## Phosphosite changes in human HaCaT keratinocytes after brief serum stimulation [1-289 of 5212]

HaCaT is a spontaneously immortalized human skin keratinocyte line. Cells were serum-starved for four hours and then given 10% fetal bovine serum for 10 minutes, or left unstimulated. They were washed in ice-cold PBS with phosphatase inhibitors and lysed straight into boiling SDS buffer, and phosphopeptides were enriched on Ti-IMAC beads before label-free data-independent acquisition. Serum growth factors rapidly activate receptor tyrosine kinase pathways, including Ras–ERK and PI3K–AKT–mTOR, so changes at this time point mostly reflect kinase and phosphatase activity rather than changes in protein amount.

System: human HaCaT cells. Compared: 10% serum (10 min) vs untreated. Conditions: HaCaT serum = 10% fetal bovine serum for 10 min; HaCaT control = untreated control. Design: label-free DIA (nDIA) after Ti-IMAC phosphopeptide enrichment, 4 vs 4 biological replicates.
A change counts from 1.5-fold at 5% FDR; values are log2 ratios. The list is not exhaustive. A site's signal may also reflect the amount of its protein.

Of 25931 phosphorylation sites tested, 3121 were higher and 2091 lower in “HaCaT serum” than in “HaCaT control”.

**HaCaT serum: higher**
  XPO1 S397 [O14980]  +11.0, 4/4 agree
  NIBAN1 S639 [Q9BZQ8]  +10.8, 4/4 agree
  TPR S646 [P12270]  +10.4, 4/4 agree
  RPS6KA1 S732 [Q15418]  +10.4, 4/4 agree
  PHLDA2 S141 [Q53GA4]  +10.1, 4/4 agree
  SLC1A5 S491 [Q15758]  +9.7, 4/4 agree
  EIF4B S497 [P23588]  +9.6, 4/4 agree
  WIPI2 S413 [Q9Y4P8]  +9.5, 4/4 agree
  RPS6KA4 S682 [O75676]  +8.9, 4/4 agree
  TDRD3 S445 [Q9H7E2]  +8.9, 4/4 agree
  CCDC6 S351 [Q16204]  +8.9, 4/4 agree
  RIF1 T1047 [Q5UIP0]  +8.9, 4/4 agree
  MRTFB S209 [Q9ULH7]  +8.8, 4/4 agree
  SBNO1 S815 [A3KN83]  +8.8, 4/4 agree
  RBBP8NL T472 [Q8NC74]  +8.7, 4/4 agree
  SCRIB S1561 [Q14160]  +8.6, 4/4 agree
  PHIP S674 [Q8WWQ0]  +8.6, 4/4 agree
  TP53BP1 S518 [Q12888]  +8.5, 4/4 agree
  ZZEF1 S1464 [O43149]  +8.4, 4/4 agree
  EPRS1 S883 [P07814]  +8.4, 4/4 agree
  EPB41L1 S540 [Q9H4G0]  +8.4, 4/4 agree
  LIMA1 S225 [Q9UHB6]  +8.3, 4/4 agree
  SMG8 S742 [Q8ND04]  +8.3, 4/4 agree
  DOCK7 S896 [Q96N67]  +8.3, 4/4 agree
  SPECC1 S810 [Q5M775]  +8.3, 4/4 agree
  CAPRIN1 S654 [Q14444]  +8.1, 4/4 agree
  KIF18B S633 [Q86Y91]  +8.1, 4/4 agree
  HUWE1 S2593 [Q7Z6Z7]  +8.0, 4/4 agree
  SAFB S11 [Q15424]  +8.0, 4/4 agree
  TASOR S673 [Q9UK61]  +8.0, 4/4 agree
  DSP S32 [P15924]  +8.0, 4/4 agree
  AKT1 S473 [P31749]  +8.0, 4/4 agree
  BOD1L1 S659 [Q8NFC6]  +8.0, 4/4 agree
  SKAP2 S6 [O75563]  +7.9, 4/4 agree
  NFATC3 S344 [Q12968]  +7.9, 4/4 agree
  CMTM4 S194 [Q8IZR5]  +7.8, 4/4 agree
  PDLIM2 S206 [Q96JY6]  +7.8, 4/4 agree
  MAPRE1 S155 [Q15691]  +7.8, 4/4 agree
  ABHD16A T32 [O95870]  +7.8, 4/4 agree
  BAZ1A S1339 [Q9NRL2]  +7.7, 4/4 agree
  RRN3 S640 [Q9NYV6]  +7.7, 4/4 agree
  ARFIP2 S72 [P53365]  +7.7, 4/4 agree
  MISP S541 [Q8IVT2]  +7.7, 4/4 agree
  CHD8 S2414 [Q9HCK8]  +7.6, 4/4 agree
  ARHGAP17 S702 [Q68EM7]  +7.6, 4/4 agree
  HDAC7 S464 [Q8WUI4]  +7.6, 4/4 agree
  SRCAP S2725 [Q6ZRS2]  +7.6, 4/4 agree
  ZFC3H1 S958 [O60293]  +7.6, 4/4 agree
  FERMT1 S179 [Q9BQL6]  +7.6, 4/4 agree
  HECTD1 S1384 [Q9ULT8]  +7.5, 4/4 agree
  ZNF777 S6 [Q9ULD5]  +7.5, 4/4 agree
  TBC1D5 T42 [Q92609]  +7.5, 4/4 agree
  ITFG2 S104 [Q969R8]  +7.5, 4/4 agree
  NSD3 T456 [Q9BZ95]  +7.5, 4/4 agree
  EFHD2 S76 [Q96C19]  +7.5, 4/4 agree
  PHACTR4 S147 [Q8IZ21]  +7.5, 4/4 agree
  PPP6R1 S726 [Q9UPN7]  +7.5, 4/4 agree
  SGTA S305 [O43765]  +7.5, 4/4 agree
  ZBTB5 S208 [O15062]  +7.5, 4/4 agree
  CDCA5 T111 [Q96FF9]  +7.4, 4/4 agree
  ARHGAP32 S732 [A7KAX9]  +7.4, 4/4 agree
  TSC1 S1100 [Q92574]  +7.4, 4/4 agree
  C6orf132 S1087 [Q5T0Z8]  +7.4, 4/4 agree
  UBAP2L S453 [Q14157]  +7.3, 4/4 agree
  MIDEAS T698 [Q6PJG2]  +7.3, 4/4 agree
  PPP4R2 S161 [Q9NY27]  +7.3, 4/4 agree
  SIK2 S343 [Q9H0K1]  +7.3, 4/4 agree
  LUZP1 S820 [Q86V48]  +7.2, 4/4 agree
  SENP7 S11 [Q9BQF6]  +7.2, 4/4 agree
  AHNAK T5794 [Q09666]  +7.2, 4/4 agree
  KIAA1217 S353 [Q5T5P2]  +7.2, 4/4 agree
  ARHGEF12 T703 [Q9NZN5]  +7.2, 4/4 agree
  VAPA S214 [Q9P0L0]  +7.2, 4/4 agree
  CCDC9 S386 [Q9Y3X0]  +7.2, 4/4 agree
  TRIP10 S335 [Q15642]  +7.1, 4/4 agree
  RAI14 S290 [Q9P0K7]  +7.1, 4/4 agree
  AHNAK2 S1710 [Q8IVF2]  +7.1, 4/4 agree
  RRP1B S736 [Q14684]  +7.1, 4/4 agree
  PPP1R3D S23 [O95685]  +7.1, 4/4 agree
  IRX4 S473 [P78413]  +7.1, 4/4 agree
  ATAD5 S602 [Q96QE3]  +7.1, 4/4 agree
  CIC S1333 [Q96RK0]  +7.1, 4/4 agree
  IRF2BP2 T392 [Q7Z5L9]  +7.0, 4/4 agree
  RNF20 S525 [Q5VTR2]  +7.0, 4/4 agree
  TCOF1 S734 [Q13428]  +6.9, 4/4 agree
  SAFB2 S194 [Q14151]  +6.9, 4/4 agree
  RBM7 S204 [Q9Y580]  +6.9, 4/4 agree
  STIM2 S697 [Q9P246]  +6.9, 4/4 agree
  PPP1R13L S282 [Q8WUF5]  +6.9, 4/4 agree
  RPS6KA5 S212 [O75582]  +6.9, 4/4 agree
  ERBB2 S998 [P04626]  +6.9, 4/4 agree
  HPS4 S355 [Q9NQG7]  +6.9, 4/4 agree
  SFT2D2 S20 [O95562]  +6.8, 4/4 agree
  XPO1 S395 [O14980]  +6.8, 4/4 agree
  KLF4 S236 [O43474]  +6.8, 4/4 agree
  NFIC S273 [P08651]  +6.8, 4/4 agree
  HECW2 T453 [Q9P2P5]  +6.8, 4/4 agree
  FYCO1 S342 [Q9BQS8]  +6.8, 4/4 agree
  SH3BP1 S598 [Q9Y3L3]  +6.8, 4/4 agree
  HBS1L S127 [Q9Y450]  +6.8, 4/4 agree
  ARHGAP45 S951 [Q92619]  +6.8, 4/4 agree
  OBI1 S526 [Q5W0B1]  +6.8, 4/4 agree
  PKN1 S112 [Q16512]  +6.8, 4/4 agree
  LSG1 S97 [Q9H089]  +6.8, 4/4 agree
  PTPN13 S1259 [Q12923]  +6.7, 4/4 agree
  MAPK1 T185 [P28482]  +6.7, 4/4 agree
  GSDMD S252 [P57764]  +6.7, 4/4 agree
  HUWE1 S3116 [Q7Z6Z7]  +6.7, 4/4 agree
  CEP170B S380 [Q9Y4F5]  +6.7, 4/4 agree
  AFF4 S595 [Q9UHB7]  +6.7, 4/4 agree
  LMO7 S1563 [Q8WWI1]  +6.7, 4/4 agree
  FLG S4052 [P20930]  +6.6, 4/4 agree
  LARP1 S1056 [Q6PKG0]  +6.6, 4/4 agree
  RAB3IP S266 [Q96QF0]  +6.6, 4/4 agree
  BICD2 S608 [Q8TD16]  +6.6, 4/4 agree
  LMNB2 S419 [Q03252]  +6.6, 4/4 agree
  RNASEH2A S277 [O75792]  +6.6, 4/4 agree
  ACTA2 S325 [P62736]  +6.6, 4/4 agree
  IFI16 T434 [Q16666]  +6.6, 4/4 agree
  LIN9 S65 [Q5TKA1]  +6.6, 4/4 agree
  NR3C1 S134 [P04150]  +6.6, 4/4 agree
  MYCBP2 S3426 [O75592]  +6.6, 4/4 agree
  HELLS S503 [Q9NRZ9]  +6.6, 4/4 agree
  ZC3H11A S759 [O75152]  +6.6, 4/4 agree
  MAVS S157 [Q7Z434]  +6.6, 4/4 agree
  LARP1 T303 [Q6PKG0]  +6.6, 4/4 agree
  TAF6L Y586 [Q9Y6J9]  +6.5, 4/4 agree
  NCOR1 S88 [O75376]  +6.5, 4/4 agree
  OCLN S310 [Q16625]  +6.5, 4/4 agree
  ZNF687 S1099 [Q8N1G0]  +6.5, 4/4 agree
  ZMYM4 S242 [Q5VZL5]  +6.5, 4/4 agree
  PCDH1 Y1022 [Q08174]  +6.4, 4/4 agree
  ATXN2 S697 [Q99700]  +6.4, 4/4 agree
  PHF12 S142 [Q96QT6]  +6.4, 4/4 agree
  MAGI3 S1450 [Q5TCQ9]  +6.4, 4/4 agree
  PRR15 S114 [Q8IV56]  +6.4, 4/4 agree
  SETD1A T388 [O15047]  +6.4, 4/4 agree
  GATAD2B S338 [Q8WXI9]  +6.4, 4/4 agree
  PHLDB2 S563 [Q86SQ0]  +6.4, 4/4 agree
  RFX5 S308 [P48382]  +6.4, 4/4 agree
  DIP2A S154 [Q14689]  +6.4, 4/4 agree
  MLLT1 S155 [Q03111]  +6.4, 4/4 agree
  DNAJC30 S137 [Q96LL9]  +6.4, 4/4 agree
  RANBP2 T1517 [P49792]  +6.4, 4/4 agree
  RING1 S140 [Q06587]  +6.4, 4/4 agree

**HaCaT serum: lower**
  LARP4B S526 [Q92615]  -11.1, 4/4 agree
  EIF4B S498 [P23588]  -10.5, 4/4 agree
  PRAG1 T801 [Q86YV5]  -10.3, 4/4 agree
  REPS1 S556 [Q96D71]  -10.1, 4/4 agree
  LRRFIP2 S323 [Q9Y608]  -9.5, 4/4 agree
  RUNX1 S249 [Q01196]  -9.3, 4/4 agree
  ARHGEF18 S1299 [Q6ZSZ5]  -9.0, 4/4 agree
  TP53BP1 T321 [Q12888]  -8.9, 4/4 agree
  TSC2 S1449 [P49815]  -8.9, 4/4 agree
  SEC24B S311 [O95487]  -8.8, 4/4 agree
  FAM83B S976 [Q5T0W9]  -8.8, 4/4 agree
  MAP3K11 S507 [Q16584]  -8.7, 4/4 agree
  SIPA1L1 S1367 [O43166]  -8.7, 4/4 agree
  FERMT1 S170 [Q9BQL6]  -8.6, 4/4 agree
  MEX3D S514 [Q86XN8]  -8.5, 4/4 agree
  ARAP3 S128 [Q8WWN8]  -8.5, 4/4 agree
  RASAL2 T620 [Q9UJF2]  -8.4, 4/4 agree
  TRIM28 S757 [Q13263]  -8.4, 4/4 agree
  PALMD T271 [Q9NP74]  -8.3, 4/4 agree
  GTPBP1 S12 [O00178]  -8.3, 4/4 agree
  SYNRG S1087 [Q9UMZ2]  -8.2, 4/4 agree
  REPS1 S558 [Q96D71]  -8.2, 4/4 agree
  POF1B S83 [Q8WVV4]  -8.0, 4/4 agree
  NDRG3 T355 [Q9UGV2]  -8.0, 4/4 agree
  NCAPD2 S1333 [Q15021]  -7.9, 4/4 agree
  CEP170B S536 [Q9Y4F5]  -7.9, 4/4 agree
  TPMT S14 [P51580]  -7.9, 4/4 agree
  TANC1 S63 [Q9C0D5]  -7.9, 4/4 agree
  EFS S319 [O43281]  -7.9, 4/4 agree
  TASOR S1551 [Q9UK61]  -7.9, 4/4 agree
  ADD3 S677 [Q9UEY8]  -7.8, 4/4 agree
  PAK1 T423 [Q13153]  -7.8, 4/4 agree
  ZMYND8 T746 [Q9ULU4]  -7.8, 4/4 agree
  EYA3 T269 [Q99504]  -7.8, 4/4 agree
  PPARGC1B S638 [Q86YN6]  -7.7, 4/4 agree
  AHNAK S212 [Q09666]  -7.6, 4/4 agree
  ANKS1A S589 [Q92625]  -7.5, 4/4 agree
  CCDC120 S393 [Q96HB5]  -7.5, 4/4 agree
  FAM83B S764 [Q5T0W9]  -7.5, 4/4 agree
  MAPKBP1 S819 [O60336]  -7.5, 4/4 agree
  CRYBG1 S430 [Q9Y4K1]  -7.4, 4/4 agree
  LZTS2 S242 [Q9BRK4]  -7.4, 4/4 agree
  CCP110 S372 [O43303]  -7.3, 4/4 agree
  PKP3 T242 [Q9Y446]  -7.3, 4/4 agree
  HELZ S1247 [P42694]  -7.3, 4/4 agree
  ARHGAP21 S443 [Q5T5U3]  -7.3, 4/4 agree
  PACS1 S495 [Q6VY07]  -7.3, 4/4 agree
  AKAP11 S422 [Q9UKA4]  -7.3, 4/4 agree
  CTAGE1 Y488 [Q96RT6]  -7.3, 4/4 agree
  MEX3C S540 [Q5U5Q3]  -7.2, 4/4 agree
  AHNAK2 S4425 [Q8IVF2]  -7.2, 4/4 agree
  HELZ T1163 [P42694]  -7.2, 4/4 agree
  PLEKHA7 S363 [Q6IQ23]  -7.2, 4/4 agree
  NHSL3 S529 [Q9P206]  -7.1, 4/4 agree
  KMT2C S2946 [Q8NEZ4]  -7.1, 4/4 agree
  C2CD5 S307 [Q86YS7]  -7.1, 4/4 agree
  PARD3 S1337 [Q8TEW0]  -7.1, 4/4 agree
  SUN1 S79 [O94901]  -7.0, 4/4 agree
  EVPL S906 [Q92817]  -7.0, 4/4 agree
  UBA1 S28 [P22314]  -7.0, 4/4 agree
  YTHDC2 S1221 [Q9H6S0]  -7.0, 4/4 agree
  KRT18 S53 [P05783]  -7.0, 4/4 agree
  AHNAK2 T5709 [Q8IVF2]  -6.9, 4/4 agree
  S1PR5 S381 [Q9H228]  -6.9, 4/4 agree
  KIF21A S1275 [Q7Z4S6]  -6.9, 4/4 agree
  SOS1 S1265 [Q07889]  -6.9, 4/4 agree
  RAPGEF2 S585 [Q9Y4G8]  -6.9, 4/4 agree
  SH3BP4 S44 [Q9P0V3]  -6.9, 4/4 agree
  FOXO6 S215 [A8MYZ6]  -6.9, 4/4 agree
  JMJD1C S2007 [Q15652]  -6.8, 4/4 agree
  INF2 S1077 [Q27J81]  -6.8, 4/4 agree
  LIMA1 Y229 [Q9UHB6]  -6.8, 4/4 agree
  PIK3C2B S87 [O00750]  -6.8, 4/4 agree
  CDC42BPB S1686 [Q9Y5S2]  -6.7, 4/4 agree
  FHOD1 S486 [Q9Y613]  -6.7, 4/4 agree
  TBC1D4 S754 [O60343]  -6.6, 4/4 agree
  SRRM1 S773 [Q8IYB3]  -6.6, 4/4 agree
  PKMYT1 S473 [Q99640]  -6.6, 4/4 agree
  BCAS3 S480 [Q9H6U6]  -6.6, 4/4 agree
  TNKS1BP1 S297 [Q9C0C2]  -6.6, 4/4 agree
  PHF2 S1059 [O75151]  -6.6, 4/4 agree
  BCL9L T936 [Q86UU0]  -6.6, 4/4 agree
  RC3H2 S803 [Q9HBD1]  -6.5, 4/4 agree
  CRYBG1 T428 [Q9Y4K1]  -6.5, 4/4 agree
  XPO1 S391 [O14980]  -6.5, 4/4 agree
  SRRM2 S395 [Q9UQ35]  -6.5, 4/4 agree
  TMC6 S63 [Q7Z403]  -6.5, 4/4 agree
  USP43 S969 [Q70EL4]  -6.5, 4/4 agree
  RALGPS1 S292 [Q5JS13]  -6.5, 4/4 agree
  TRAF7 S17 [Q6Q0C0]  -6.4, 4/4 agree
  SF3B2 S317 [Q13435]  -6.4, 4/4 agree
  ESYT2 T701 [A0FGR8]  -6.4, 4/4 agree
  BTBD7 T997 [Q9P203]  -6.4, 4/4 agree
  REPS1 S118 [Q96D71]  -6.4, 4/4 agree
  FZD6 S626 [O60353]  -6.4, 4/4 agree
  GLCCI1 S398 [Q86VQ1]  -6.4, 4/4 agree
  ICE1 S958 [Q9Y2F5]  -6.3, 4/4 agree
  TNKS1BP1 S1552 [Q9C0C2]  -6.3, 4/4 agree
  MEX3D T510 [Q86XN8]  -6.3, 4/4 agree
  CNOT2 S170 [Q9NZN8]  -6.3, 4/4 agree
  JADE2 S127 [Q9NQC1]  -6.3, 4/4 agree
  PHKB T44 [Q93100]  -6.3, 4/4 agree
  RBM15 S648 [Q96T37]  -6.3, 4/4 agree
  PRR11 S355 [Q96HE9]  -6.2, 4/4 agree
  FOXM1 T627 [Q08050]  -6.2, 4/4 agree
  RETREG2 T330 [Q8NC44]  -6.2, 4/4 agree
  TAF6 S626 [P49848]  -6.2, 4/4 agree
  NDRG3 S338 [Q9UGV2]  -6.2, 4/4 agree
  ATG2B S1583 [Q96BY7]  -6.2, 4/4 agree
  SBF1 T1748 [O95248]  -6.1, 4/4 agree
  BAIAP2L1 S251 [Q9UHR4]  -6.1, 4/4 agree
  CIC S2318 [Q96RK0]  -6.1, 4/4 agree
  MAP3K21 S528 [Q5TCX8]  -6.1, 4/4 agree
  CCDC85C S206 [A6NKD9]  -6.1, 4/4 agree
  PACS1 S534 [Q6VY07]  -6.0, 4/4 agree
  ARHGEF18 S1264 [Q6ZSZ5]  -6.0, 4/4 agree
  MAP3K7 S455 [O43318]  -6.0, 4/4 agree
  MTSS2 S342 [Q765P7]  -6.0, 4/4 agree
  ESYT2 S736 [A0FGR8]  -6.0, 4/4 agree
  ANK3 S4350 [Q12955]  -6.0, 4/4 agree
  RAPH1 S1012 [Q70E73]  -6.0, 4/4 agree
  NRG1 S418 [Q02297]  -6.0, 4/4 agree
  PI4KA S260 [P42356]  -6.0, 4/4 agree
  TNKS1BP1 S295 [Q9C0C2]  -5.9, 4/4 agree
  NOTCH2 T1716 [Q04721]  -5.9, 4/4 agree
  DCAF15 S373 [Q66K64]  -5.9, 4/4 agree
  FGD6 S228 [Q6ZV73]  -5.9, 4/4 agree
  ZC3H4 S904 [Q9UPT8]  -5.9, 4/4 agree
  LMO7 S1204 [Q8WWI1]  -5.9, 4/4 agree
  TERF1 S7 [P54274]  -5.9, 4/4 agree
  SLC7A6 S22 [Q92536]  -5.9, 4/4 agree
  ERBB2 S1083 [P04626]  -5.8, 4/4 agree
  SPAST T303 [Q9UBP0]  -5.8, 4/4 agree
  CHAF1B T419 [Q13112]  -5.8, 4/4 agree
  SRRM2 S890 [Q9UQ35]  -5.8, 4/4 agree
  N4BP2 S750 [Q86UW6]  -5.8, 4/4 agree
  CEP350 S2161 [Q5VT06]  -5.7, 4/4 agree
  ANKRD17 T732 [O75179]  -5.7, 4/4 agree
  NAV1 S696 [Q8NEY1]  -5.7, 4/4 agree
  NMD3 S468 [Q96D46]  -5.7, 4/4 agree
  FIGNL1 S160 [Q6PIW4]  -5.7, 4/4 agree
  EHBP1L1 T284 [Q8N3D4]  -5.7, 4/4 agree
  TNS3 S1293 [Q68CZ2]  -5.7, 4/4 agree
  ARID4B S680 [Q4LE39]  -5.7, 4/4 agree

Sites rising with serum include RPS6KA1 S732 on RSK1 and RPS6KA4 S682 on MSK2, both kinases downstream of ERK, as well as sites on EIF4B and RICTOR. The biggest fold changes belong to sites quantified in essentially one condition only, so their size reflects the detection floor and is not a measured ratio. EIF4B S497 rises while the adjacent S498 falls, which most likely reflects uncertain site assignment on a single peptide.